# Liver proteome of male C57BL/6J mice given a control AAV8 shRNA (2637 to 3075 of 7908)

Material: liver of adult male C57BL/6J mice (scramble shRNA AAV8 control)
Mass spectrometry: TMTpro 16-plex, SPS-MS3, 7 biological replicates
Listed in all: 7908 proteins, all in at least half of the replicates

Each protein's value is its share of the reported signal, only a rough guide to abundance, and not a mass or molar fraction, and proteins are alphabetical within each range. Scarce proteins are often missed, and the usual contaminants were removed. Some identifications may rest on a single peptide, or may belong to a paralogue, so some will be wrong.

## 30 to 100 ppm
Alanyl-tRNA editing protein Aarsd1 (Aarsd1) [Q3THG9]; Mitochondrial potassium channel ATP-binding subunit (Abcb8) [Q9CXJ4]; Monoacylglycerol lipase ABHD2 (Abhd2) [Q9QXM0]; Monoacylglycerol lipase ABHD6 (Abhd6) [Q8R2Y0]; Arf-GAP with coiled-coil, ANK repeat and PH domain-containing protein 2 (Acap2) [Q6ZQK5]; Acyl-coenzyme A thioesterase 13 (Acot13) [Q9CQR4]; Acyl-coenzyme A thioesterase 8 (Acot8) [P58137]; Fatty acid CoA ligase Acsl3 (Acsl3) [Q9CZW4]; Adenosine deaminase (Ada) [P03958]; Gamma-adducin (Add3) [Q9QYB5]; 2-aminoethanethiol dioxygenase (Ado) [Q6PDY2]; Proteasomal ubiquitin receptor ADRM1 (Adrm1) [Q9JKV1]; Aftiphilin (Aftph) [Q80WT5]; Arf-GAP domain and FG repeat-containing protein 2 (Agfg2) [Q80WC7]; 1-acyl-sn-glycerol-3-phosphate acyltransferase beta (Agpat2) [Q8K3K7]; Angiotensinogen (Agt) [Q3UTR7]; Ferroptosis suppressor protein 1 (Aifm2) [Q8BUE4]; Aminoacyl tRNA synthase complex-interacting multifunctional protein 2 (Aimp2) [Q8R010]; A-kinase anchor protein 12 (Akap12) [Q9WTQ5]; A-kinase anchor protein 8 (Akap8) [Q9DBR0]; Alpha-1,3/1,6-mannosyltransferase ALG2 (Alg2) [Q9DBE8]; Protein AMBP (Ambp) [Q07456]; E3 ubiquitin-protein ligase AMFR (Amfr) [Q9R049].
Alpha-amylase 1 (Amy1) [P00687]; Ankyrin-2 (Ank2) [Q8C8R3]; Ankyrin repeat and MYND domain-containing protein 2 (Ankmy2) [Q3TPE9]; Amyloid-like protein 2 (Aplp2) [Q60709]; Apolipoprotein M (Apom) [Q9Z1R3]; Adenine phosphoribosyltransferase (Aprt) [P08030]; Arf-GAP with Rho-GAP domain, ANK repeat and PH domain-containing protein 1 (Arap1) [Q4LDD4]; Rho GTPase-activating protein 1 (Arhgap1) [Q5FWK3]; Rho GTPase-activating protein 5 (Arhgap5) [P97393]; Rho GDP-dissociation inhibitor 1 (Arhgdia) [Q99PT1]; Rho guanine nucleotide exchange factor 10-like protein (Arhgef10l) [A2AWP8]; Armadillo repeat-containing protein 10 (Armc10) [Q9D0L7]; Splicing regulator ARVCF (Arvcf) [P98203]; Aspartoacylase (Aspa) [Q8R3P0]; Arginyl-tRNA--protein transferase 1 (Ate1) [Q9Z2A5]; Copper transport protein ATOX1 (Atox1) [O08997]; Pre-mRNA-splicing factor SPF27 (Bcas2) [Q9D287]; BCAS3 microtubule associated cell migration factor (Bcas3) [Q8CCN5]; Bridging integrator 3 (Bin3) [Q9JI08]; UPF0696 protein C11orf68 homolog (Bles03) [Q8VD62]; Biogenesis of lysosome-related organelles complex 1 subunit 5 (Bloc1s5) [Q8R015]; Bridge-like lipid transfer protein family member 3B (Bltp3b) [A2RSJ4]; Lys-63-specific deubiquitinase BRCC36 (Brcc3) [P46737].
BSD domain-containing protein 1 (Bsdc1) [Q80Y55]; Transcription factor BTF3 homolog 4 (Btf3l4) [Q9CQH7]; Mitotic checkpoint protein BUB3 (Bub3) [Q9WVA3]; C1GALT1-specific chaperone 1 (C1galt1c1) [Q9JMG2]; Complement C1r-A subcomponent (C1ra) [Q8CG16]; Complement C2 (C2) [P21180]; C4b-binding protein (C4bpa) [P08607]; CDK2-associated and cullin domain-containing protein 1 (Cacul1) [Q8R0X2]; Histone-arginine methyltransferase CARM1 (Carm1) [Q9WVG6]; Carnosine N-methyltransferase (Carnmt1) [Q80UY1]; Probable cysteine--tRNA ligase, mitochondrial (Cars2) [Q8BYM8]; Caveolin-1 (Cav1) [P49817]; Caveolae-associated protein 1 (Cavin1) [O54724]; Chromobox protein homolog 3 (Cbx3) [P23198]; Coiled-coil domain-containing protein 6 (Ccdc6) [D3YZP9]; Vacuolar fusion protein CCZ1 homolog (Ccz1) [Q8C1Y8]; Antigen-presenting glycoprotein CD1d1 (Cd1d1) [P11609]; Platelet glycoprotein 4 (Cd36) [Q08857]; Leukocyte surface antigen CD47 (Cd47) [Q61735]; Macrosialin (Cd68) [P31996]; Cell division cycle protein 16 homolog (Cdc16) [Q8R349]; Serine/threonine-protein kinase MRCK alpha (Cdc42bpa) [Q3UU96]; Cadherin-13 (Cdh13) [Q9WTR5].
Cyclin-dependent kinase 13 (Cdk13) [Q69ZA1]; Cyclin-dependent kinase 6 (Cdk6) [Q64261]; CUGBP Elav-like family member 1 (Celf1) [P28659]; Chromodomain-helicase-DNA-binding protein 5 (Chd5) [A2A8L1]; Charged multivesicular body protein 2b (Chmp2b) [Q8BJF9]; Tetranectin (Clec3b) [P43025]; Putative lipid scramblase CLPTM1 (Clptm1) [Q8VBZ3]; CCR4-NOT transcription complex subunit 3 (Cnot3) [Q8K0V4]; Protein canopy homolog 2 (Cnpy2) [Q9QXT0]; Cytochrome c oxidase assembly factor 6 homolog (Coa6) [Q8BGD8]; Conserved oligomeric Golgi complex subunit 8 (Cog8) [Q9JJA2]; COMM domain-containing protein 6 (Commd6) [Q3V4B5]; COMM domain-containing protein 7 (Commd7) [Q8BG94]; Cleavage and polyadenylation specificity factor subunit 1 (Cpsf1) [Q9EPU4]; Protein disulfide isomerase Creld2 (Creld2) [Q9CYA0]; Cysteine and glycine-rich protein 1 (Csrp1) [P97315]; Protein CASP (Cux1) [P70403]; Cytochrome P450 2C37 (Cyp2c37) [P56654]; Cytochrome P450 2C38 (Cyp2c38) [P56655]; Cytochrome P450 2C55 (Cyp2c55) [Q9D816]; Cytochrome P450 7A1 (Cyp7a1) [Q64505]; Disabled homolog 2 (Dab2) [P98078]; DDB1- and CUL4-associated factor 11 (Dcaf11) [Q91VU6].
Dephospho-CoA kinase domain-containing protein (Dcakd) [Q8BHC4]; Putative hydrolase DDAH2 (Ddah2) [Q99LD8]; DENN domain-containing protein 10 (Dennd10) [Q9D8N2]; Dihydroorotate dehydrogenase (quinone), mitochondrial (Dhodh) [O35435]; Dehydrogenase/reductase SDR family member 13 (Dhrs13) [Q5SS80]; ATP-dependent RNA helicase DHX58 (Dhx58) [Q99J87]; ATP-dependent RNA helicase DHX8 (Dhx8) [A2A4P0]; Endoribonuclease Dicer (Dicer1) [F8VQ54]; DnaJ homolog subfamily B member 6 (Dnajb6) [O54946]; Mitochondrial import inner membrane translocase subunit TIM14 (Dnajc19) [Q9CQV7]; Dedicator of cytokinesis protein 9 (Dock9) [Q8BIK4]; Dolichol-phosphate mannosyltransferase subunit 1 (Dpm1) [O70152]; Protein C-mannosyl-transferase DPY19L1 (Dpy19l1) [A6X919]; tRNA-dihydrouridine(47) synthase [NAD(P)(+)]-like (Dus3l) [Q91XI1]; Dual specificity protein phosphatase 23 (Dusp23) [Q6NT99]; Cytoplasmic dynein 1 intermediate chain 2 (Dync1i2) [O88487]; Probable rRNA-processing protein EBP2 (Ebna1bp2) [Q9D903]; Extracellular matrix protein 1 (Ecm1) [Q61508]; EF-hand domain-containing protein D2 (Efhd2) [Q8C845]; Protein EFR3 homolog A (Efr3a) [Q8BG67]; Eukaryotic translation initiation factor 1b (Eif1b) [Q9CXU9]; Translation initiation factor eIF2B subunit epsilon (Eif2b5) [Q8CHW4]; Eukaryotic translation initiation factor 4E (Eif4e) [P63073].
Zinc phosphodiesterase ELAC protein 2 (Elac2) [Q80Y81]; Very long chain fatty acid elongase 1 (Elovl1) [Q9JLJ5]; ER membrane protein complex subunit 3 (Emc3) [Q99KI3]; Endoplasmic reticulum membrane protein complex subunit 7 (Emc7) [Q9EP72]; Echinoderm microtubule-associated protein-like 2 (Eml2) [Q7TNG5]; Endonuclease G, mitochondrial (Endog) [O08600]; Endoglin (Eng) [Q63961]; Transcription and mRNA export factor ENY2 (Eny2) [Q9JIX0]; Protein 4.2 (Epb42) [P49222]; Receptor tyrosine-protein kinase erbB-3 (Erbb3) [Q61526]; Endoplasmic reticulum lectin 1 (Erlec1) [Q8VEH8]; Ecotropic viral integration site 5 protein (Evi5) [P97366]; RNA-binding protein EWS (Ewsr1) [Q61545]; Exocyst complex component 1 (Exoc1) [Q8R3S6]; Exosome complex component RRP45 (Exosc9) [Q9JHI7]; FAS-associated factor 2 (Faf2) [Q3TDN2]; Protein Noxp20 (Fam114a1) [Q9D281]; Protein FAM162A (Fam162a) [Q9D6U8]; Phenylalanine--tRNA ligase, mitochondrial (Fars2) [Q99M01]; FAST kinase domain-containing protein 2, mitochondrial (Fastkd2) [Q922E6]; FAT atypical cadherin 1 (Fat1) [A0A1L1SQU7]; FH1/FH2 domain-containing protein 1 (Fhod1) [Q6P9Q4]; Peptidyl-prolyl cis-trans isomerase FKBP11 (Fkbp11) [Q9D1M7].
Ketosamine-3-kinase (Fn3krp) [Q8K274]; Formin-binding protein 1-like (Fnbp1l) [E9PUK3]; Far upstream element (FUSE)-binding protein 3 (Fubp3) [A2AJ72]; Fucose mutarotase (Fuom) [Q8R2K1]; RNA-binding protein FUS (Fus) [P56959]; Polypeptide N-acetylgalactosaminyltransferase 1 (Galnt1) [O08912]; Galactose-1-phosphate uridylyltransferase (Galt) [Q03249]; Guanidinoacetate N-methyltransferase (Gamt) [O35969]; Neutral alpha-glucosidase C (Ganc) [Q8BVW0]; Guanylate-binding protein 3 (Gbp3) [Q61107]; Guanylate-binding protein 9 (Gbp9) [Q8BTS3]; GRIP and coiled-coil domain-containing protein 1 (Gcc1) [Q9D4H2]; Gap junction beta-1 protein (Gjb1) [P28230]; GDP-mannose 4,6 dehydratase (Gmds) [Q8K0C9]; Mannose-1-phosphate guanylyltransferase catalytic subunit beta (Gmppb) [Q8BTZ7]; Golgi-associated PDZ and coiled-coil motif-containing protein (Gopc) [Q8BH60]; Lysosomal cholesterol signaling protein (Gpr155) [A2AWR3]; Gasdermin-D (Gsdmd) [Q9D8T2]; Glycogen synthase kinase-3 beta (Gsk3b) [Q9WV60]; GTP-binding protein 1 (Gtpbp1) [O08582]; Guanylate cyclase soluble subunit alpha-1 (Gucy1a1) [Q9ERL9]; HCLS1-associated protein X-1 (Hax1) [O35387]; Hematopoietic lineage cell-specific protein (Hcls1) [P49710].
Haloacid dehalogenase-like hydrolase domain-containing protein 3 (Hdhd3) [Q9CYW4]; Huntingtin-interacting protein 1 (Hip1) [Q8VD75]; Signal peptide peptidase (Hm13) [Q9D8V0]; High mobility group protein HMG-I/HMG-Y (Hmga1) [P17095]; Heterogeneous nuclear ribonucleoprotein H (Hnrnph1) [O35737]; Hippocalcin-like protein 1 (Hpcal1) [P62748]; Heat shock protein beta-8 (Hspb8) [Q9JK92]; Inhibitor of Bruton tyrosine kinase (Ibtk) [Q6ZPR6]; Interferon-activable protein 204 (Ifi204) [P0DOV2]; Immunoglobulin-binding protein 1 (Igbp1) [Q61249]; Protein Red (Ik) [Q9Z1M8]; 2-hydroxyacyl-CoA lyase 2 (Ilvbl) [Q8BU33]; Inositol polyphosphate-5-phosphatase A (Inpp5a) [Q7TNC9]; Phosphatidylinositol 3,4,5-trisphosphate 5-phosphatase 2 (Inppl1) [Q6P549]; Importin-11 (Ipo11) [Q8K2V6]; Integrin alpha-V (Itgav) [P43406]; Integrin beta-5 (Itgb5) [O70309]; Kelch-like ECH-associated protein 1 (Keap1) [Q9Z2X8]; Keratin, type II cytoskeletal 7 (Krt7) [Q9DCV7]; Laminin subunit beta-2 (Lamb2) [Q61292]; Lysosome-associated membrane glycoprotein 2 (Lamp2) [P17047]; LanC-like protein 2 (Lancl2) [Q9JJK2]; Delta(14)-sterol reductase LBR (Lbr) [Q3U9G9].
L-lactate dehydrogenase B chain (Ldhb) [P16125]; LIM and senescent cell antigen-like-containing domain protein 1 (Lims1) [Q99JW4]; Lipoyl amidotransferase LIPT1, mitochondrial (Lipt1) [Q8VCM4]; LLGL scribble cell polarity complex component 2 (Llgl2) [Q3TJ91]; Lipase maturation factor 1 (Lmf1) [Q3U3R4]; Lipase maturation factor 2 (Lmf2) [Q8C3X8]; Endoplasmic reticulum junction formation protein lunapark (Lnpk) [Q7TQ95]; Lysophospholipid acyltransferase 5 (Lpcat3) [Q91V01]; Low-density lipoprotein receptor-related protein 1B (Lrp1b) [Q9JI18]; Leucine-rich repeat flightless-interacting protein 2 (Lrrfip2) [Q91WK0]; Lipolysis-stimulated lipoprotein receptor (Lsr) [Q99KG5]; ADP-ribose glycohydrolase MACROD1 (Macrod1) [Q922B1]; Alpha-mannosidase 2C1 (Man2c1) [Q91W89]; Mitogen-activated protein kinase 14 (Mapk14) [P47811]; Mitogen-activated protein kinase 3 (Mapk3) [Q63844]; MAP kinase-activated protein kinase 2 (Mapkapk2) [P49138]; E3 ubiquitin-protein ligase MARCHF5 (Marchf5) [Q3KNM2]; Mannan-binding lectin serine protease 2 (Masp2) [Q91WP0]; Mannose-binding protein C (Mbl2) [P41317]; Muscleblind-like protein 2 (Mbnl2) [Q8C181]; Malignant T-cell-amplified sequence 1 (Mcts1) [Q9DB27]; Calcium uniporter protein, mitochondrial (Mcu) [Q3UMR5]; Mitochondrial calcium uniporter regulator 1 (Mcur1) [Q9CXD6].
LRP chaperone MESD (Mesd) [Q9ERE7]; Alpha-1,3-mannosyl-glycoprotein 2-beta-N-acetylglucosaminyltransferase (Mgat1) [P27808]; Alpha-1,6-mannosyl-glycoprotein 2-beta-N-acetylglucosaminyltransferase (Mgat2) [Q921V5]; Max-like protein X (Mlx) [O08609]; Adenylyltransferase and sulfurtransferase MOCS3 (Mocs3) [A2BDX3]; Mannose-6-phosphate isomerase (Mpi) [Q924M7]; Large ribosomal subunit protein bL17m (Mrpl17) [Q9D8P4]; Large ribosomal subunit protein bL32m (Mrpl32) [Q9DCI9]; Large ribosomal subunit protein mL39 (Mrpl39) [Q9JKF7]; Small ribosomal subunit protein uS17m (Mrps17) [Q9CQE3]; Small ribosomal subunit protein mS23 (Mrps23) [Q8VE22]; Small ribosomal subunit protein mS33 (Mrps33) [Q9D2R8]; Small ribosomal subunit protein mS34 (Mrps34) [Q9JIK9]; Ribosome-recycling factor, mitochondrial (Mrrf) [Q9D6S7]; Macrophage scavenger receptor types I and II (Msr1) [P30204]; NADH-ubiquinone oxidoreductase chain 2 (mt-Nd2) [P03893]; Cytochrome c oxidase subunit 1 (Mtco1) [P00397]; 5-formyltetrahydrofolate cyclo-ligase (Mthfs) [Q9D110]; Myotubularin-related protein 10 (Mtmr10) [Q7TPM9]; NADH-ubiquinone oxidoreductase chain 1 (Mtnd1) [P03888]; NADH-ubiquinone oxidoreductase chain 4 (Mtnd4) [P03911]; Methionine synthase (Mtr) [A6H5Y3]; Major urinary protein 14 (Mup14) [B8JI96].
MYG1 exonuclease (Myg1) [Q9JK81]; Unconventional myosin-Vb (Myo5b) [P21271]; N-alpha-acetyltransferase 35, NatC auxiliary subunit (Naa35) [Q6PHQ8]; Nascent polypeptide-associated complex subunit alpha, muscle-specific form (Naca) [P70670]; Glutamine-dependent NAD(+) synthetase (Nadsyn1) [Q711T7]; Asparaginyl-tRNA synthetase (Nars2) [Q8BGV0]; Neurocalcin-delta (Ncald) [Q91X97]; Nuclear cap-binding protein subunit 1 (Ncbp1) [Q3UYV9]; Neutral cholesterol ester hydrolase 1 (Nceh1) [Q8BLF1]; Protein NDRG1 (Ndrg1) [Q62433]; Protein arginine methyltransferase NDUFAF7, mitochondrial (Ndufaf7) [Q9CWG8]; NADH dehydrogenase [ubiquinone] 1 beta subcomplex subunit 3 (Ndufb3) [Q9CQZ6]; NADH dehydrogenase [ubiquinone] 1 beta subcomplex subunit 7 (Ndufb7) [Q9CR61]; NADH dehydrogenase [ubiquinone] iron-sulfur protein 6, mitochondrial (Ndufs6) [P52503]; Nectin-2 (Nectin2) [P32507]; Neurofilament heavy polypeptide (Nefh) [P19246]; Sialidase-1 (Neu1) [O35657]; Nuclear transcription factor, X-box-binding-like 1 (Nfxl1) [E9Q8I7]; Protein Niban 1 (Niban1) [Q3UW53]; Nischarin (Nisch) [Q80TM9]; Nucleolar complex protein 4 homolog (Noc4l) [Q8BHY2]; Neurogenic locus notch homolog protein 2 (Notch2) [O35516]; N-acetylneuraminate lyase (Npl) [Q9DCJ9].
5'(3')-deoxyribonucleotidase, cytosolic type (Nt5c) [Q9JM14]; 5'-nucleotidase domain-containing protein 1 (Nt5dc1) [Q8C5P5]; Acyl-coenzyme A diphosphatase NUDT19 (Nudt19) [P11930]; ADP-ribose pyrophosphatase, mitochondrial (Nudt9) [Q8BVU5]; Nucleoporin Nup37 (Nup37) [Q9CWU9]; Metalloendopeptidase OMA1, mitochondrial (Oma1) [Q9D8H7]; Oxysterol-binding protein-related protein 2 (Osbpl2) [Q8BX94]; tRNA N6-adenosine threonylcarbamoyltransferase (Osgep) [Q8BWU5]; Mitochondrial inner membrane protein OXA1L (Oxa1l) [Q8BGA9]; Oxidation resistance protein 1 (Oxr1) [E9Q0A7]; p21-activated protein kinase-interacting protein 1 (Pak1ip1) [Q9DCE5]; Poly(A)-specific ribonuclease PARN (Parn) [Q8VDG3]; Protein mono-ADP-ribosyltransferase PARP3 (Parp3) [Q3ULW8]; Protein mono-ADP-ribosyltransferase PARP4 (Parp4) [E9PYK3]; PAX3- and PAX7-binding protein 1 (Paxbp1) [P58501]; Protein-L-isoaspartate O-methyltransferase domain-containing protein 1 (Pcmtd1) [P59913]; Programmed cell death protein 10 (Pdcd10) [Q8VE70]; 2',5'-phosphodiesterase 12 (Pde12) [Q3TIU4]; [Pyruvate dehydrogenase (acetyl-transferring)] kinase isozyme 1, mitochondrial (Pdk1) [Q8BFP9]; Peroxisomal membrane protein 11A (Pex11a) [Q9Z211]; Peroxisomal biogenesis factor 3 (Pex3) [Q9QXY9]; Prefoldin subunit 2 (Pfdn2) [O70591]; Prefoldin subunit 5 (Pfdn5) [Q9WU28].
Prefoldin subunit 6 (Pfdn6) [Q03958]; Phosphoglucomutase-like protein 5 (Pgm5) [Q8BZF8]; Phosphorylase b kinase regulatory subunit alpha, skeletal muscle isoform (Phka1) [P18826]; Phosphorylase b kinase gamma catalytic chain, liver/testis isoform (Phkg2) [Q9DB30]; Peptidyl-prolyl cis-trans isomerase NIMA-interacting 1 (Pin1) [Q9QUR7]; Peptidyl-prolyl cis-trans isomerase NIMA-interacting 4 (Pin4) [Q9CWW6]; Serine/threonine-protein kinase N2 (Pkn2) [Q8BWW9]; 85/88 kDa calcium-independent phospholipase A2 (Pla2g6) [P97819]; 1-phosphatidylinositol 4,5-bisphosphate phosphodiesterase beta-1 (Plcb1) [Q9Z1B3]; Plastin-1 (Pls1) [Q3V0K9]; Peptidyl-prolyl cis-trans isomerase E (Ppie) [Q9QZH3]; Protein phosphatase 1F (Ppm1f) [Q8CGA0]; Serine/threonine-protein phosphatase PP1-alpha catalytic subunit (Ppp1ca) [P62137]; Serine/threonine-protein phosphatase 2A catalytic subunit beta isoform (Ppp2cb) [P62715]; Serine/threonine-protein phosphatase 2A 65 kDa regulatory subunit A beta isoform (Ppp2r1b) [Q7TNP2]; Serine/threonine-protein phosphatase 4 regulatory subunit 2 (Ppp4r2) [Q0VGB7]; 5'-AMP-activated protein kinase catalytic subunit alpha-2 (Prkaa2) [Q8BRK8]; Protein kinase C iota type (Prkci) [Q62074]; Mitochondrial ribonuclease P catalytic subunit (Prorp) [Q8JZY4]; Prospero homeobox protein 1 (Prox1) [P48437]; Prostamide/prostaglandin F synthase (Prxl2b) [Q9DB60]; Prostaglandin F2 receptor negative regulator (Ptgfrn) [Q9WV91]; Prostaglandin G/H synthase 1 (Ptgs1) [P22437].
Focal adhesion kinase 1 (Ptk2) [P34152]; Peptidyl-tRNA hydrolase 2, mitochondrial (Ptrh2) [Q8R2Y8]; Pumilio homolog 3 (Pum3) [Q8BKS9]; Peroxisomal membrane protein 2 (Pxmp2) [Q5D073]; Peroxisomal membrane protein 4 (Pxmp4) [Q9JJW0]; RAB1A, member RAS oncogene family (Rab1a) [Q5SW88]; Ras-related protein Rab-22A (Rab22a) [P35285]; Ras-related protein Rab-3D (Rab3d) [P35276]; GEL complex subunit OPTI (Rab5if) [Q9CQT9]; Rab GTPase-activating protein 1-like (Rabgap1l) [A6H6A9]; Ras-related C3 botulinum toxin substrate 2 (Rac2) [Q05144]; Double-strand-break repair protein rad21 homolog (Rad21) [Q61550]; mRNA export factor (Rae1) [Q8C570]; RNA-binding protein Raly (Raly) [Q64012]; Ras-related protein Rap-2c (Rap2c) [Q8BU31]; RNA-binding protein 10 (Rbm10) [Q99KG3]; RNA-binding protein with multiple splicing 2 (Rbpms2) [Q8VC52]; Regulator of chromosome condensation (Rcc1) [Q8VE37]; Protein RCC2 (Rcc2) [Q8BK67]; Receptor expression-enhancing protein 3 (Reep3) [Q99KK1]; Riboflavin kinase (Rfk) [Q8CFV9]; Rho-related GTP-binding protein RhoB (Rhob) [P62746]; Rho-related GTP-binding protein RhoG (Rhog) [P84096].
Rapamycin-insensitive companion of mTOR (Rictor) [Q6QI06]; Ribosomal oxygenase 2 (Riox2) [Q8CD15]; Required for meiotic nuclear division protein 1 homolog (Rmnd1) [Q8CI78]; E3 ubiquitin-protein ligase RNF123 (Rnf123) [Q5XPI3]; E3 ubiquitin-protein ligase BRE1B (Rnf40) [Q3U319]; Small ribosomal subunit protein eS21 (Rps21) [Q9CQR2]; Regulatory-associated protein of mTOR (Rptor) [Q8K4Q0]; Ras suppressor protein 1 (Rsu1) [Q01730]; NAD(P)H oxidoreductase RTN4IP1, mitochondrial (Rtn4ip1) [Q924D0]; Protein S100-A13 (S100a13) [P97352]; Scaffold attachment factor B2 (Safb2) [Q80YR5]; Histone deacetylase complex subunit SAP18 (Sap18) [O55128]; Serine--tRNA ligase, mitochondrial (Sars2) [Q9JJL8]; Lysosome membrane protein 2 (Scarb2) [O35114]; Acyl-CoA desaturase 1 (Scd1) [P13516]; 45 kDa calcium-binding protein (Sdf4) [Q61112]; Translocation protein SEC62 (Sec62) [Q8BU14]; Serine hydrolase-like protein (Serhl) [Q9EPB5]; Alpha-1-antitrypsin 1-4 (Serpina1d) [Q00897]; Sideroflexin-2 (Sfxn2) [Q925N2]; Endophilin-B1 (Sh3glb1) [Q9JK48]; Nucleotide exchange factor SIL1 (Sil1) [Q9EPK6]; Superkiller complex protein 8 (Skic8) [Q9ERF3].
Solute carrier family 12 member 7 (Slc12a7) [Q9WVL3]; Monocarboxylate transporter 1 (Slc16a1) [P53986]; Excitatory amino acid transporter 2 (Slc1a2) [P43006]; Mitochondrial coenzyme A transporter SLC25A42 (Slc25a42) [Q8R0Y8]; Solute carrier family 2, facilitated glucose transporter member 9 (Slc2a9) [Q3T9X0]; Proton-coupled zinc antiporter SLC30A1 (Slc30a1) [Q60738]; Zinc transporter SLC39A7 (Slc39a7) [Q31125]; SRA stem-loop-interacting RNA-binding protein, mitochondrial (Slirp) [Q9D8T7]; Stromal membrane-associated protein 1 (Smap1) [Q91VZ6]; Stromal membrane-associated protein 2 (Smap2) [Q7TN29]; Probable global transcription activator SNF2L2 (Smarca2) [H3BLH0]; SWI/SNF-related matrix-associated actin-dependent regulator of chromatin subfamily D member 2 (Smarcd2) [Q99JR8]; Structural maintenance of chromosomes flexible hinge domain-containing protein 1 (Smchd1) [Q6P5D8]; Synaptosomal-associated protein 23 (Snap23) [O09044]; Vacuolar-sorting protein SNF8 (Snf8) [Q9CZ28]; U2 small nuclear ribonucleoprotein B'' (Snrpb2) [Q9CQI7]; Sorting nexin-27 (Snx27) [Q3UHD6]; Vinexin (Sorbs3) [Q9R1Z8]; Spartin (Spart) [Q8R1X6]; Spastin (Spast) [Q9QYY8]; Signal peptidase complex subunit 3 (Spcs3) [Q6ZWQ7]; Cytospin-A (Specc1l) [Q2KN98]; Signal recognition particle 14 kDa protein (Srp14) [P16254].
Serine/arginine repetitive matrix protein 1 (Srrm1) [Q52KI8]; Serine and arginine-rich-splicing factor 11 (Srsf11) [E9Q6E5]; Stabilin-1 (Stab1) [G3X973]; Signal transducer and activator of transcription (Stat2) [E9QJX9]; Serine/threonine-protein kinase 24 (Stk24) [Q99KH8]; Steryl-sulfatase (Sts) [P50427]; Activated RNA polymerase II transcriptional coactivator p15 (Sub1) [P11031]; SURP and G-patch domain-containing protein 1 (Sugp1) [Q8CH02]; Sulfotransferase (Sult5a1) [Q91X36]; Translational activator of cytochrome c oxidase 1 (Taco1) [Q8K0Z7]; Serine/threonine-protein kinase TAO1 (Taok1) [Q5F2E8]; Antigen peptide transporter 1 (Tap1) [P21958]; Transmembrane anterior posterior transformation protein 1 (Tapt1) [Q4VBD2]; Protein TASOR (Tasor) [Q69ZR9]; Deoxyribonuclease TATDN1 (Tatdn1) [Q6P8M1]; TBC1 domain family member 24 (Tbc1d24) [Q3UUG6]; TBC domain-containing protein kinase-like protein (Tbck) [Q8BM85]; Transcription elongation factor A protein 1 (Tcea1) [P10711]; Testis-expressed protein 264 homolog (Tex264) [E9Q137]; THO complex subunit 2 (Thoc2) [B1AZI6]; Thyroid hormone-inducible hepatic protein (Thrsp) [Q62264]; Thymocyte nuclear protein 1 (Thyn1) [Q91YJ3]; Nucleolysin TIAR (Tial1) [P70318].
Mitochondrial import inner membrane translocase subunit TIM50 (Timm50) [Q9D880]; Tight junction protein 3 (Tjp3) [Q921G9]; Transmembrane emp24 domain-containing protein 2 (Tmed2) [Q9R0Q3]; Transmembrane emp24 domain-containing protein 4 (Tmed4) [Q8R1V4]; Transmembrane emp24 domain-containing protein 5 (Tmed5) [Q9CXE7]; Transmembrane p24-trafficking protein 7 (Tmed7) [D3YZZ5]; Transmembrane protein 11, mitochondrial (Tmem11) [Q8BK08]; TATA element modulatory factor (Tmf1) [B9EKI3]; Tenascin (Tnc) [Q80YX1]; Toll-interacting protein (Tollip) [Q9QZ06]; Mitochondrial import receptor subunit TOM40 homolog (Tomm40) [Q9QYA2]; DNA topoisomerase 3-beta-1 (Top3b) [Q9Z321]; Torsin-1A-interacting protein 2 (Tor1aip2) [Q8BYU6]; Tropomyosin alpha-1 chain (Tpm1) [E9Q448]; Trafficking protein particle complex subunit 4 (Trappc4) [Q9ES56]; TRIO and F-actin-binding protein (Triobp) [Q99KW3]; Multifunctional methyltransferase subunit TRM112-like protein (Trmt112) [Q9DCG9]; tRNA (guanine(37)-N(1))-methyltransferase (Trmt5) [Q9D0C4]; Tuberin (Tsc2) [Q3UHB2]; Tumor susceptibility gene 101 protein (Tsg101) [Q61187]; Tetratricopeptide repeat protein 7B (Ttc7b) [E9Q6P5]; Tubulin beta-5 chain (Tubb5) [P99024]; Gamma-tubulin complex component 2 (Tubgcp2) [Q921G8].
Thioredoxin reductase 3 (Txnrd3) [Q99MD6]; Peroxisomal leader peptide-processing protease (Tysnd1) [Q9DBA6]; Ubiquitin-conjugating enzyme E2 L3 (Ube2l3) [P68037]; Ubiquitin-conjugating enzyme E2 Z (Ube2z) [Q3UE37]; Ubiquilin-1 (Ubqln1) [Q8R317]; Ubiquilin-2 (Ubqln2) [Q9QZM0]; E3 ubiquitin-protein ligase UBR3 (Ubr3) [Q5U430]; Uridine phosphorylase 2 (Upp2) [Q8CGR7]; Cytochrome b-c1 complex subunit 6, mitochondrial (Uqcrh) [P99028]; 2-oxo-4-hydroxy-4-carboxy-5-ureidoimidazoline decarboxylase (Urad) [Q283N4]; Ubiquitin carboxyl-terminal hydrolase 39 (Usp39) [Q3TIX9]; Guanine nucleotide exchange factor VAV2 (Vav2) [Q60992]; Prefoldin subunit 3 (Vbp1) [P61759]; Vacuolar protein sorting-associated protein 33A (Vps33a) [Q9D2N9]; Vacuolar protein sorting-associated protein 41 homolog (Vps41) [Q5KU39]; Vacuolar protein sorting-associated protein 45 (Vps45) [P97390]; Vacuolar protein sorting-associated protein 52 homolog (Vps52) [Q8C754]; WD repeat and FYVE domain-containing protein 3 (Wdfy3) [Q6VNB8]; WD repeat domain phosphoinositide-interacting protein 4 (Wdr45) [Q91VM3]; Exportin-T (Xpot) [Q9CRT8]; 5'-3' exoribonuclease 1 (Xrn1) [F8VQ87]; Tyrosine--tRNA ligase, mitochondrial (Yars2) [Q8BYL4]; YLP motif-containing protein 1 (Ylpm1) [D3YWX2].
BUB3-interacting and GLEBS motif-containing protein ZNF207 (Znf207) [Q9JMD0]; Zinc-regulated GTPase metalloprotein activator 1 (Zng1) [Q8VEH6].